# F13a1, Coagulation factor XIII A chain, Rattus norvegicus

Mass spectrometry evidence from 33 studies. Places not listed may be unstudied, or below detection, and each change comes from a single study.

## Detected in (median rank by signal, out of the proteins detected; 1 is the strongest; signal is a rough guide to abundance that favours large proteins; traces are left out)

• biotube graft	rank 96 of 1600 (1 study)
• blood serum	rank 140 of 660 (2 studies, 24 to 250)
• blood plasma	rank 160 of 670 (2 studies, 150 to 170)
• left atrium	rank 880 of 5600 (1 study)
• right atrium	rank 1000 of 5700 (1 study)
• spleen	rank 770 of 2600 (1 study)
• right ventricle	rank 1100 of 5300 (1 study)
• skin	rank 480 of 780 (1 study)
• submandibular gland	rank 1300 of 4700 (1 study)
• colon	rank 830 of 1800 (1 study)
• cochlea	rank 880 of 2000 (1 study)
• heart	rank 1300 of 4300 (8 studies, middle half 1200 to 2300)
• lung	rank 1400 of 5100 (3 studies, 1300 to 1700)
• left ventricle	rank 1500 of 5400 (1 study)
• skeletal muscle	rank 1300 of 3400 (1 study)
• blood	rank 810 of 1400 (1 study)
• prostate	rank 1400 of 3900 (1 study)
• cardiomyocyte-neuron co-culture	rank 1200 of 2500 (1 study)
• heart left ventricle	rank 1600 of 3600 (2 studies, 1100 to 2200)
• heart ventricle	rank 1500 of 2100 (1 study)
• neurointermediate lobe of pituitary	rank 3000 of 7400 (2 studies, 2400 to 3500)
• thymus	rank 2300 of 3800 (1 study)
• spinal cord	rank 3200 of 6700 (2 studies, 2400 to 4000)
• trigeminal ganglion	rank 3200 of 4800 (1 study)
• testis	rank 3900 of 5600 (1 study)

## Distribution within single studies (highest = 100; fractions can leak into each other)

• spleen 100, heart 41, skeletal muscle 38, lung 25, down to liver 5
• skeletal muscle 100, lung 93, testis 20, kidney 3
• microvascular fragment spheroids 100, angiotumoroids 53, tumor cell spheroids 37

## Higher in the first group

• left ventricular myocardium of adult male Sprague-Dawley rats; 4 h after 13.5 min ischemia-reperfusion vs early time point, without preconditioning: 1.9x (n=8)
• lung tissue of rats; 3 h after oleic acid vs before treatment: 2x (n=3)
• primary cells from DMBA-induced mammary tumours of female Wistar rats, expanded in culture; 3D spheroid culture vs 2D monolayer culture: quantified only in 3D spheroid (n=5)
• spinal cord of adult Sprague-Dawley rats; cryoapplication spinal cord injury site vs intact (15 h): 2.8x (n=2)

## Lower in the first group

• angiotumoroids of primary rat breast tumor cells co-cultured with adipose-derived microvascular fragments in low-attachment culture vs spheroids of rat adipose-derived microvascular fragments grown in low-attachment culture; angiotumoroid (tumor cells plus microvascular fragments) vs microvascular fragment spheroid: 1.7x (n=4)
• blood serum of adult rats; Walker 256 tumour-bearing vs healthy control, both sedentary: 5.1x (n=5)
• blood serum of adult rats; trained Walker 256 tumour-bearing vs healthy sedentary control: 5x (n=5)
• colon tissue of rats; TNBS-induced ulcerative colitis vs untreated control: 2.8x (n=3)
• left ventricular myocardium of adult male Sprague-Dawley rats; ischemic preconditioning vs no preconditioning, 4 h after reperfusion from 13.5 min ischemia: 1.7x (n=8)

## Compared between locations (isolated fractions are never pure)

• femoral bone tissue of rats; defect callus with scaffold vs contralateral bone, diabetic rats, 21 days: 1.3x lower (n=4)
• heart tissue of rats; left atrium vs left ventricle: 2x higher (n=3)
• Rattus norvegicus; lung vs kidney: 27x higher (n=4)
• Rattus norvegicus; leg muscle vs kidney: 35x higher (n=4)